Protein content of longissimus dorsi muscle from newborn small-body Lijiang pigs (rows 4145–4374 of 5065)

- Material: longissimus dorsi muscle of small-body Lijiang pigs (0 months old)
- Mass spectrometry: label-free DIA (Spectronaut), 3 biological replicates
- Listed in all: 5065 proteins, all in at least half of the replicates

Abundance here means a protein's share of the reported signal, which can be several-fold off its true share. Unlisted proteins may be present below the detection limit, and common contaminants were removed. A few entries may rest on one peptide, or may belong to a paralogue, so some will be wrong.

| Rank | Gene | Accession | Protein name | Amount (ppm) |
| --- | --- | --- | --- | --- |
| 4145 | PLIN5 | ENSSSCP00000062052.1 | perilipin 5 | 8.1 |
| 4146 | ABRA | ENSSSCP00000034829.1 | actin binding Rho activating protein | 8.1 |
| 4147 | SMG9 | ENSSSCP00000003322.5 | SMG9 nonsense mediated mRNA decay factor | 8.1 |
| 4148 | PRKD1 | ENSSSCP00000054743.1 | protein kinase D1 | 8.1 |
| 4149 | PNPLA7 | ENSSSCP00000038389.1 | patatin like phospholipase domain containing 7 | 8.1 |
| 4150 | JMJD6 | ENSSSCP00000060332.1 | jumonji domain containing 6, arginine demethylase and lysine hydroxylase | 8.1 |
| 4151 | EIF4EBP2 | ENSSSCP00000032221.1 | eukaryotic translation initiation factor 4E binding protein 2 | 8.1 |
| 4152 | EI24 | ENSSSCP00000016134.5 | EI24 autophagy associated transmembrane protein | 8.1 |
| 4153 | GMFG | ENSSSCP00000047607.2 | glia maturation factor gamma | 8.1 |
| 4154 | CPM | ENSSSCP00000042109.1 | carboxypeptidase M | 8 |
| 4155 | SRA1 | ENSSSCP00000074966.1 | steroid receptor RNA activator 1 | 8 |
| 4156 | RELCH | ENSSSCP00000032385.3 | RAB11 binding and LisH domain, coiled-coil and HEAT repeat containing | 8 |
| 4157 | ITGB4 | ENSSSCP00000029678.4 | integrin subunit beta 4 | 8 |
| 4158 | CWC22 | ENSSSCP00000016961.3 | CWC22 spliceosome associated protein homolog | 8 |
| 4159 | PAPSS1 | ENSSSCP00000039809.3 | 3'-phosphoadenosine 5'-phosphosulfate synthase 1 | 8 |
| 4160 | RIPK2 | ENSSSCP00000028599.3 | receptor interacting serine/threonine kinase 2 | 8 |
| 4161 | PNP | ENSSSCP00000045142.1 | purine nucleoside phosphorylase | 8 |
| 4162 | CWC15 | ENSSSCP00000015885.3 | CWC15 spliceosome associated protein homolog | 8 |
| 4163 | DGUOK | ENSSSCP00000008853.3 | deoxyguanosine kinase | 8 |
| 4164 | DMPK | ENSSSCP00000039396.3 | DM1 protein kinase | 8 |
| 4165 | PDPK1 | ENSSSCP00000008609.3 | 3-phosphoinositide dependent protein kinase 1 | 8 |
| 4166 | TSPAN14 | ENSSSCP00000011029.4 | tetraspanin 14 | 8 |
| 4167 | ENSSSCP00000077887.1 | ENSSSCP00000077887.1 |  | 8 |
| 4168 | CCDC8 | ENSSSCP00000058680.1 | coiled-coil domain containing 8 | 8 |
| 4169 | GRN | ENSSSCP00000018389.2 | granulin | 7.9 |
| 4170 | LIPE | ENSSSCP00000003269.3 | lipase E, hormone sensitive type | 7.9 |
| 4171 | RMC1 | ENSSSCP00000021385.3 | regulator of MON1-CCZ1 | 7.9 |
| 4172 | ACBD5 | ENSSSCP00000011800.4 | acyl-CoA binding domain containing 5 | 7.9 |
| 4173 | ARRB1 | ENSSSCP00000037071.2 | arrestin beta 1 | 7.9 |
| 4174 | TMEM87A | ENSSSCP00000005100.3 | transmembrane protein 87A | 7.9 |
| 4175 | ARMH3 | ENSSSCP00000011262.2 | armadillo like helical domain containing 3 | 7.9 |
| 4176 | CNNM3 | ENSSSCP00000008756.4 | cyclin and CBS domain divalent metal cation transport mediator 3 | 7.9 |
| 4177 | BRIX1 | ENSSSCP00000017826.3 | biogenesis of ribosomes BRX1 | 7.9 |
| 4178 | ACP6 | ENSSSCP00000007141.2 | acid phosphatase 6, lysophosphatidic | 7.9 |
| 4179 | NUP50 | ENSSSCP00000000020.4 | nucleoporin 50 | 7.9 |
| 4180 | PIK3CA | ENSSSCP00000052984.1 | phosphatidylinositol-4,5-bisphosphate 3-kinase catalytic subunit alpha | 7.8 |
| 4181 | RBM4 | ENSSSCP00000052650.1 | RNA binding motif protein 4 | 7.8 |
| 4182 | PTPRA | ENSSSCP00000007628.5 | protein tyrosine phosphatase receptor type A | 7.8 |
| 4183 | NMD3 | ENSSSCP00000022048.4 | NMD3 ribosome export adaptor | 7.8 |
| 4184 | TAF7 | ENSSSCP00000026015.1 | TATA-box binding protein associated factor 7 | 7.8 |
| 4185 | PRPF3 | ENSSSCP00000024319.2 | pre-mRNA processing factor 3 | 7.8 |
| 4186 | CDKN1C | ENSSSCP00000040543.1 | cyclin dependent kinase inhibitor 1C | 7.8 |
| 4187 | XPOT | ENSSSCP00000038990.2 | exportin for tRNA | 7.8 |
| 4188 | PNPLA6 | ENSSSCP00000014423.4 | patatin like phospholipase domain containing 6 | 7.8 |
| 4189 | NR2F2 | ENSSSCP00000002448.4 | nuclear receptor subfamily 2 group F member 2 | 7.8 |
| 4190 | BST1 | ENSSSCP00000067218.1 | bone marrow stromal cell antigen 1 | 7.8 |
| 4191 | MAPK8 | ENSSSCP00000030604.4 | mitogen-activated protein kinase 8 | 7.8 |
| 4192 | ZNF143 | ENSSSCP00000022191.3 | zinc finger protein 143 | 7.8 |
| 4193 | SRP19 | ENSSSCP00000022214.1 | signal recognition particle 19 | 7.8 |
| 4194 | ADGRL2 | ENSSSCP00000004069.5 | adhesion G protein-coupled receptor L2 | 7.8 |
| 4195 | TMCC1 | ENSSSCP00000055581.1 | transmembrane and coiled-coil domain family 1 | 7.8 |
| 4196 | GRSF1 | ENSSSCP00000009540.4 | G-rich RNA sequence binding factor 1 | 7.8 |
| 4197 | LSM14A | ENSSSCP00000055827.1 | LSM14A mRNA processing body assembly factor | 7.8 |
| 4198 | TRAFD1 | ENSSSCP00000010553.4 | TRAF-type zinc finger domain containing 1 | 7.8 |
| 4199 | RECK | ENSSSCP00000063660.1 | reversion inducing cysteine rich protein with kazal motifs | 7.8 |
| 4200 | ABLIM3 | ENSSSCP00000045713.2 | actin binding LIM protein family member 3 | 7.7 |
| 4201 | CHERP | ENSSSCP00000041345.2 | calcium homeostasis endoplasmic reticulum protein | 7.7 |
| 4202 | ENSSSCP00000034035.1 | ENSSSCP00000034035.1 |  | 7.7 |
| 4203 | MRPS25 | ENSSSCP00000065116.1 | mitochondrial ribosomal protein S25 | 7.7 |
| 4204 | CTDSP1 | ENSSSCP00000042903.2 | CTD small phosphatase 1 | 7.7 |
| 4205 | CAAP1 | ENSSSCP00000005511.2 | caspase activity and apoptosis inhibitor 1 | 7.7 |
| 4206 | AGRN | ENSSSCP00000023132.3 | agrin | 7.7 |
| 4207 | SOS1 | ENSSSCP00000035322.1 | SOS Ras/Rac guanine nucleotide exchange factor 1 | 7.7 |
| 4208 | EXOC5 | ENSSSCP00000005445.4 | exocyst complex component 5 | 7.7 |
| 4209 | TTC38 | ENSSSCP00000043228.1 | tetratricopeptide repeat domain 38 | 7.7 |
| 4210 | CTIF | ENSSSCP00000004861.5 | cap binding complex dependent translation initiation factor | 7.7 |
| 4211 | DPP8 | ENSSSCP00000029256.3 | dipeptidyl peptidase 8 | 7.7 |
| 4212 | NUFIP2 | ENSSSCP00000018843.4 | nuclear FMR1 interacting protein 2 | 7.7 |
| 4213 | ENSSSCP00000062049.1 | ENSSSCP00000062049.1 |  | 7.7 |
| 4214 | OPTN | Q7YS99 | Optineurin | 7.7 |
| 4215 | ENSSSCP00000040230.2 | ENSSSCP00000040230.2 |  | 7.7 |
| 4216 | IKBKG | A9QT41 | NF-kappa-B essential modulator | 7.7 |
| 4217 | PVALB | ENSSSCP00000044894.1 | parvalbumin | 7.7 |
| 4218 | SUPT6H | ENSSSCP00000018832.5 | SPT6 homolog, histone chaperone and transcription elongation factor | 7.7 |
| 4219 | AP3M1 | ENSSSCP00000010999.3 | adaptor related protein complex 3 subunit mu 1 | 7.6 |
| 4220 | XPNPEP3 | ENSSSCP00000033364.2 | X-prolyl aminopeptidase 3 | 7.6 |
| 4221 | PLA2G15 | ENSSSCP00000078205.1 | phospholipase A2 group XV | 7.6 |
| 4222 | COPS9 | ENSSSCP00000022518.1 | COP9 signalosome subunit 9 | 7.6 |
| 4223 | RBP1 | ENSSSCP00000079482.1 | retinol binding protein 1 | 7.6 |
| 4224 | DCP1A | ENSSSCP00000063567.2 | decapping mRNA 1A | 7.6 |
| 4225 | LEMD3 | ENSSSCP00000000500.5 | LEM domain containing 3 | 7.6 |
| 4226 | RDH11 | ENSSSCP00000002493.4 | retinol dehydrogenase 11 | 7.6 |
| 4227 | PID1 | ENSSSCP00000034215.2 | phosphotyrosine interaction domain containing 1 | 7.6 |
| 4228 | ZFP36L2 | ENSSSCP00000038826.1 | ZFP36 ring finger protein like 2 | 7.6 |
| 4229 | PSME3IP1 | ENSSSCP00000046531.3 | proteasome activator subunit 3 interacting protein 1 | 7.6 |
| 4230 | RRAGB | ENSSSCP00000023155.3 | Ras related GTP binding B | 7.6 |
| 4231 | REPS1 | ENSSSCP00000004479.3 | RALBP1 associated Eps domain containing 1 | 7.6 |
| 4232 | HCLS1 | ENSSSCP00000012658.4 | hematopoietic cell-specific Lyn substrate 1 | 7.6 |
| 4233 | RBM25 | ENSSSCP00000024867.4 | RNA binding motif protein 25 | 7.6 |
| 4234 | GMDS | ENSSSCP00000001062.3 | GDP-mannose 4,6-dehydratase | 7.6 |
| 4235 | DARS2 | ENSSSCP00000016425.5 | aspartyl-tRNA synthetase 2, mitochondrial | 7.6 |
| 4236 | SLC44A1 | ENSSSCP00000005820.3 | solute carrier family 44 member 1 | 7.6 |
| 4237 | TAF6 | ENSSSCP00000052602.3 | TATA-box binding protein associated factor 6 | 7.6 |
| 4238 | LYN | ENSSSCP00000032884.3 | LYN proto-onco, Src family tyrosine kinase | 7.6 |
| 4239 | TAP1 | ENSSSCP00000001588.2 | transporter 1, ATP binding cassette subfamily B member | 7.6 |
| 4240 | ANPEP | ENSSSCP00000002023.3 | alanyl aminopeptidase, membrane | 7.6 |
| 4241 | MYO1E | ENSSSCP00000054858.3 | myosin IE | 7.6 |
| 4242 | KCNMA1 | ENSSSCP00000047304.2 | potassium calcium-activated channel subfamily M alpha 1 | 7.6 |
| 4243 | CCDC9 | ENSSSCP00000041280.1 | coiled-coil domain containing 9 | 7.5 |
| 4244 | ALDH18A1 | ENSSSCP00000011182.2 | aldehyde dehydrogenase 18 family member A1 | 7.5 |
| 4245 | GXYLT1 | ENSSSCP00000037732.1 | glucoside xylosyltransferase 1 | 7.5 |
| 4246 | SYNRG | ENSSSCP00000055536.3 | synergin gamma | 7.5 |
| 4247 | EXOC7 | ENSSSCP00000018213.3 | exocyst complex component 7 | 7.5 |
| 4248 | MKLN1 | ENSSSCP00000017535.3 | muskelin 1 | 7.5 |
| 4249 | TSC2 | ENSSSCP00000042125.3 | TSC complex subunit 2 | 7.5 |
| 4250 | CYRIA | ENSSSCP00000009186.2 | CYFIP related Rac1 interactor A | 7.5 |
| 4251 | IKBIP | ENSSSCP00000046327.1 | IKBKB interacting protein | 7.5 |
| 4252 | ACOT8 | ENSSSCP00000020956.2 | acyl-CoA thioesterase 8 | 7.5 |
| 4253 | GNA13 | ENSSSCP00000040165.1 | G protein subunit alpha 13 | 7.5 |
| 4254 | RAI14 | ENSSSCP00000017821.4 | retinoic acid induced 14 | 7.5 |
| 4255 | RIOK3 | ENSSSCP00000050554.2 | RIO kinase 3 | 7.5 |
| 4256 | PRRX1 | ENSSSCP00000037781.1 | paired related homeobox 1 | 7.4 |
| 4257 | FBXO3 | ENSSSCP00000014140.4 | F-box protein 3 | 7.4 |
| 4258 | RBM27 | ENSSSCP00000015337.3 | RNA binding motif protein 27 | 7.4 |
| 4259 | TRAPPC11 | ENSSSCP00000080556.1 | trafficking protein particle complex subunit 11 | 7.4 |
| 4260 | RBCK1 | ENSSSCP00000007674.3 | RANBP2-type and C3HC4-type zinc finger containing 1 | 7.4 |
| 4261 | RPP30 | ENSSSCP00000011148.3 | ribonuclease P/MRP subunit p30 | 7.4 |
| 4262 | FMR1 | ENSSSCP00000028918.4 | Fragile X messenger ribonucleoprotein 1 | 7.4 |
| 4263 | NELFE | ENSSSCP00000067002.1 | negative elongation factor complex member E | 7.4 |
| 4264 | CSN2 | ENSSSCP00000009875.3 | casein beta | 7.4 |
| 4265 | PCIF1 | ENSSSCP00000007920.3 | phosphorylated CTD interacting factor 1 | 7.4 |
| 4266 | MUL1 | ENSSSCP00000023363.2 | mitochondrial E3 ubiquitin protein ligase 1 | 7.4 |
| 4267 | CNOT1 | ENSSSCP00000023830.2 | CCR4-NOT transcription complex subunit 1 | 7.4 |
| 4268 | ENSSSCP00000028113.4 | ENSSSCP00000028113.4 | importin 13 | 7.4 |
| 4269 | NUP160 | ENSSSCP00000014051.4 | nucleoporin 160 | 7.4 |
| 4270 | TATDN1 | ENSSSCP00000024714.4 | TatD DNase domain containing 1 | 7.4 |
| 4271 | ZFYVE19 | ENSSSCP00000068032.1 | zinc finger FYVE-type containing 19 | 7.4 |
| 4272 | HEXD | ENSSSCP00000038533.1 | hexosaminidase D | 7.4 |
| 4273 | NELFA | ENSSSCP00000059421.2 | negative elongation factor complex member A | 7.4 |
| 4274 | ENSSSCP00000020135.3 | ENSSSCP00000020135.3 |  | 7.3 |
| 4275 | TAPBP | ENSSSCP00000001636.3 | TAP binding protein | 7.3 |
| 4276 | C15orf40 | ENSSSCP00000024381.2 | chromosome 7 C15orf40 homolog | 7.3 |
| 4277 | MRTO4 | ENSSSCP00000038369.1 | MRT4 homolog, ribosome maturation factor | 7.3 |
| 4278 | ENSSSCP00000067338.2 | ENSSSCP00000067338.2 |  | 7.3 |
| 4279 | MRPL17 | ENSSSCP00000027865.1 | mitochondrial ribosomal protein L17 | 7.3 |
| 4280 | PPCDC | ENSSSCP00000022843.3 | phosphopantothenoylcysteine decarboxylase | 7.3 |
| 4281 | GOLM1 | ENSSSCP00000011683.3 | golgi membrane protein 1 | 7.3 |
| 4282 | EYA4 | ENSSSCP00000046340.2 | EYA transcriptional coactivator and phosphatase 4 | 7.3 |
| 4283 | CHUK | ENSSSCP00000011239.5 | component of inhibitor of nuclear factor kappa B kinase complex | 7.3 |
| 4284 | ENSSSCP00000066129.1 | ENSSSCP00000066129.1 |  | 7.3 |
| 4285 | FBXO6 | ENSSSCP00000026716.4 | F-box protein 6 | 7.3 |
| 4286 | TMED1 | ENSSSCP00000054391.1 | transmembrane p24 trafficking protein 1 | 7.3 |
| 4287 | STAT2 | O02799 | Signal transducer and activator of transcription 2 | 7.3 |
| 4288 | HSF1 | ENSSSCP00000006326.5 | heat shock transcription factor 1 | 7.3 |
| 4289 | FAM169A | ENSSSCP00000025621.4 | family with sequence similarity 169 member A | 7.3 |
| 4290 | CHM | ENSSSCP00000028588.2 | CHM Rab escort protein | 7.2 |
| 4291 | TOP2A | O46374 | DNA topoisomerase 2-alpha | 7.2 |
| 4292 | ENSSSCP00000003175.5 | ENSSSCP00000003175.5 |  | 7.2 |
| 4293 | FNDC3B | ENSSSCP00000045191.3 | fibronectin type III domain containing 3B | 7.2 |
| 4294 | GBP1 | ENSSSCP00000059373.2 | guanylate binding protein 1 | 7.2 |
| 4295 | RCC2 | ENSSSCP00000031892.1 | regulator of chromosome condensation 2 | 7.2 |
| 4296 | ABR | ENSSSCP00000018863.3 | ABR activator of RhoGEF and GTPase | 7.2 |
| 4297 | GIMAP4 | ENSSSCP00000040504.1 | GTPase, IMAP family member 4 | 7.2 |
| 4298 | MMAA | ENSSSCP00000009644.2 | metabolism of cobalamin associated A | 7.2 |
| 4299 | F10 | ENSSSCP00000010205.2 | coagulation factor X | 7.2 |
| 4300 | PLXNA1 | ENSSSCP00000027438.2 | plexin A1 | 7.2 |
| 4301 | SSBP1 | ENSSSCP00000039706.1 | single stranded DNA binding protein 1 | 7.2 |
| 4302 | AKAP9 | ENSSSCP00000016237.4 | A-kinase anchoring protein 9 | 7.2 |
| 4303 | GOLGA5 | ENSSSCP00000040554.2 | golgin A5 | 7.2 |
| 4304 | MOSPD1 | ENSSSCP00000013485.3 | motile sperm domain containing 1 | 7.2 |
| 4305 | DNAAF10 | ENSSSCP00000008916.3 | dynein axonemal assembly factor 10 | 7.2 |
| 4306 | RCAN1 | ENSSSCP00000012831.3 | regulator of calcineurin 1 | 7.2 |
| 4307 | ATG7 | ENSSSCP00000012334.4 | autophagy related 7 | 7.2 |
| 4308 | MBD3 | ENSSSCP00000014284.3 | methyl-CpG binding domain protein 3 | 7.1 |
| 4309 | ENPP2 | ENSSSCP00000006410.4 | ectonucleotide pyrophosphatase/phosphodiesterase 2 | 7.1 |
| 4310 | CLSTN1 | ENSSSCP00000003680.4 | calsyntenin 1 | 7.1 |
| 4311 | JUP | ENSSSCP00000018469.2 | junction plakoglobin | 7.1 |
| 4312 | RBM26 | ENSSSCP00000010124.4 | RNA binding motif protein 26 | 7.1 |
| 4313 | RNF121 | ENSSSCP00000029340.3 | interleukin 18 binding protein | 7.1 |
| 4314 | OTUD7B | ENSSSCP00000007105.2 | OTU deubiquitinase 7B | 7.1 |
| 4315 | ANKLE2 | ENSSSCP00000028199.3 | ankyrin repeat and LEM domain containing 2 | 7.1 |
| 4316 | VPS13A | ENSSSCP00000060805.1 | vacuolar protein sorting 13 homolog A | 7.1 |
| 4317 | MPP7 | ENSSSCP00000032677.2 | MAGUK p55 scaffold protein 7 | 7.1 |
| 4318 | EXOC6B | ENSSSCP00000026840.3 | exocyst complex component 6B | 7.1 |
| 4319 | UBR1 | ENSSSCP00000033649.1 | ubiquitin protein ligase E3 component n-recognin 1 | 7.1 |
| 4320 | RHOQ | ENSSSCP00000038926.1 | ras homolog family member Q | 7.1 |
| 4321 | PCYOX1L | ENSSSCP00000015362.5 | prenylcysteine oxidase 1 like | 7.1 |
| 4322 | ENSSSCP00000044949.2 | ENSSSCP00000044949.2 | La ribonucleoprotein 4B | 7.1 |
| 4323 | CMPK2 | ENSSSCP00000009217.4 | cytidine/uridine monophosphate kinase 2 | 7 |
| 4324 | AP4E1 | ENSSSCP00000004994.5 | adaptor related protein complex 4 subunit epsilon 1 | 7 |
| 4325 | PYCR2 | ENSSSCP00000011573.5 | pyrroline-5-carboxylate reductase 2 | 7 |
| 4326 | TAMM41 | ENSSSCP00000012337.3 | TAM41 mitochondrial translocator assembly and maintenance homolog | 7 |
| 4327 | ZC3HAV1 | ENSSSCP00000036920.1 | zinc finger CCCH-type containing, antiviral 1 | 7 |
| 4328 | CAMK1 | ENSSSCP00000012308.4 | calcium/calmodulin dependent protein kinase I | 7 |
| 4329 | CPSF3 | ENSSSCP00000024676.4 | cleavage and polyadenylation specific factor 3 | 7 |
| 4330 | KCMF1 | ENSSSCP00000059678.1 | potassium channel modulatory factor 1 | 7 |
| 4331 | MCMBP | ENSSSCP00000011387.2 | minichromosome maintenance complex binding protein | 7 |
| 4332 | GRK3 | ENSSSCP00000010626.4 | G protein-coupled receptor kinase 3 | 7 |
| 4333 | GALNT2 | ENSSSCP00000010862.4 | polypeptide N-acetylgalactosaminyltransferase 2 | 7 |
| 4334 | ZNF511 | ENSSSCP00000011486.2 | zinc finger protein 511 | 7 |
| 4335 | KDM1A | ENSSSCP00000040481.1 | lysine demethylase 1A | 7 |
| 4336 | SEMA3C | ENSSSCP00000021357.2 | semaphorin 3C | 7 |
| 4337 | NUP153 | ENSSSCP00000022498.4 | nucleoporin 153 | 7 |
| 4338 | IWS1 | ENSSSCP00000056220.2 | interacts with SUPT6H, CTD assembly factor 1 | 7 |
| 4339 | GIT1 | ENSSSCP00000018845.4 |  | 7 |
| 4340 | ENSSSCP00000078822.1 | ENSSSCP00000078822.1 |  | 7 |
| 4341 | STK3 | ENSSSCP00000006486.3 | serine/threonine kinase 3 | 7 |
| 4342 | ZC3H14 | ENSSSCP00000045787.2 | zinc finger CCCH-type containing 14 | 7 |
| 4343 | NBAS | ENSSSCP00000009190.5 | NBAS subunit of NRZ tethering complex | 7 |
| 4344 | MCAT | ENSSSCP00000036422.1 | malonyl-CoA-acyl carrier protein transacylase | 7 |
| 4345 | RNF170 | ENSSSCP00000055094.1 | ring finger protein 170 | 6.9 |
| 4346 | ENSSSCP00000048297.2 | ENSSSCP00000048297.2 | SUZ RNA binding domain containing 1 | 6.9 |
| 4347 | VASP | ENSSSCP00000031592.2 | vasodilator stimulated phosphoprotein | 6.9 |
| 4348 | COMMD10 | ENSSSCP00000015129.4 | COMM domain containing 10 | 6.9 |
| 4349 | ZYG11B | ENSSSCP00000004173.3 | zyg-11 family member B, cell cycle regulator | 6.9 |
| 4350 | TMEM205 | ENSSSCP00000014476.2 | transmembrane protein 205 | 6.9 |
| 4351 | AAMP | ENSSSCP00000017151.3 | angio associated migratory cell protein | 6.9 |
| 4352 | TSPAN6 | ENSSSCP00000013276.2 | tetraspanin 6 | 6.9 |
| 4353 | VPS35L | ENSSSCP00000019518.3 | VPS35 endosomal protein sorting factor like | 6.9 |
| 4354 | UBE4B | ENSSSCP00000003682.4 | ubiquitination factor E4B | 6.9 |
| 4355 | MED22 | ENSSSCP00000035528.3 | mediator complex subunit 22 | 6.9 |
| 4356 | SHARPIN | ENSSSCP00000006323.4 | SHANK associated RH domain interactor | 6.9 |
| 4357 | SDHAF2 | ENSSSCP00000051992.1 | succinate dehydrogenase complex assembly factor 2 | 6.9 |
| 4358 | PLEKHA4 | ENSSSCP00000003395.5 | pleckstrin homology domain containing A4 | 6.9 |
| 4359 | PHIP | ENSSSCP00000004824.4 | pleckstrin homology domain interacting protein | 6.9 |
| 4360 | PIN4 | ENSSSCP00000061031.1 | peptidylprolyl cis/trans isomerase, NIMA-interacting 4 | 6.9 |
| 4361 | ADCY2 | ENSSSCP00000018118.3 | adenylate cyclase 2 | 6.9 |
| 4362 | NFKB1 | ENSSSCP00000048015.2 | nuclear factor kappa B subunit 1 | 6.8 |
| 4363 | ALDH1A3 | ENSSSCP00000024464.3 | aldehyde dehydrogenase 1 family member A3 | 6.8 |
| 4364 | RBM42 | ENSSSCP00000003129.4 | RNA binding motif protein 42 | 6.8 |
| 4365 | ESRRA | ENSSSCP00000013855.3 | estrogen related receptor alpha | 6.8 |
| 4366 | RNF40 | ENSSSCP00000008315.4 | ring finger protein 40 | 6.8 |
| 4367 | CCN2 | ENSSSCP00000004525.2 | cellular communication network factor 2 | 6.8 |
| 4368 | ARMC6 | ENSSSCP00000014807.3 | armadillo repeat containing 6 | 6.8 |
| 4369 | CBR3 | ENSSSCP00000012833.2 | carbonyl reductase 3 | 6.8 |
| 4370 | DPCD | ENSSSCP00000011255.2 | deleted in primary ciliary dyskinesia homolog (mouse) | 6.8 |
| 4371 | ARHGEF10L | ENSSSCP00000003784.4 | Rho guanine nucleotide exchange factor 10 like | 6.8 |
| 4372 | MRPL20 | ENSSSCP00000035117.1 | mitochondrial ribosomal protein L20 | 6.8 |
| 4373 | NPC1 | ENSSSCP00000004014.4 | NPC intracellular cholesterol transporter 1 | 6.8 |
| 4374 | SMARCB1 | ENSSSCP00000010743.2 | SWI/SNF related, matrix associated, actin dependent regulator of chromatin, subfamily b, member 1 | 6.8 |